Title: VIT_16s0022g01440 (transketolase), Vitis vinifera

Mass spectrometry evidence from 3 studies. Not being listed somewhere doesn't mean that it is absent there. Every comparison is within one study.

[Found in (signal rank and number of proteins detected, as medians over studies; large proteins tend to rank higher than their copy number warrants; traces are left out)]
leaf (Vitis vinifera with Grapevine red blotch virus)  #9 of 3000 (1 study)
leaf  #11 of 2900 (1 study)
young leaf (Vitis vinifera with Grapevine red blotch virus)  #14 of 2400 (1 study)
young leaf  #15 of 2400 (1 study)
berry skin  #26 of 1000 (1 study)
berry skin (Vitis vinifera with Vitis berlandieri with Vitis riparia)  #26 of 1000 (1 study)
leaf petiole (Vitis vinifera with Grapevine red blotch virus)  #130 of 4000 (1 study)
berry skin (Vitis vinifera with Vitis labrusca)  #63 of 820 (1 study)
leaf petiole  #210 of 3900 (1 study)
berry mesocarp  #140 of 1400 (1 study)

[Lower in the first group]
post-veraison vs pre-veraison, in berry mesocarp of Niagara Rosada grapevine: 2.9-fold (n=3)
post-veraison vs veraison, in berry mesocarp of Niagara Rosada grapevine: 1.9-fold (n=3)